**APZ42_032294, Villin-1, Daphnia magna**

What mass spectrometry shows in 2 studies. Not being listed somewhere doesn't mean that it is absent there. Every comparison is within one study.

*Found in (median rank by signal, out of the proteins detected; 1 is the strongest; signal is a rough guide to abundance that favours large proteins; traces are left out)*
whole organism [rank 260 of 2300 (1 study)]
whole body [rank 390 of 4400 (1 study)]
gut [rank 750 of 5000 (1 study)]